LOC100500583 (Ferredoxin), Glycine max [C6T265]

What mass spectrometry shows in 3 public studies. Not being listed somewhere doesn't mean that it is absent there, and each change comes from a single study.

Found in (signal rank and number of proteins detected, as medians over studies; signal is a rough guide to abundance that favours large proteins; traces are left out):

alternative protein food: rank 2500 of 4300 (1 study)
radicle: rank 2100 of 3100 (1 study)
root: rank 2900 of 5500 (1 study)

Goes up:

50 mM CaCl2 vs water [radicles of germinating soybean seeds]: 2.5x (n=3)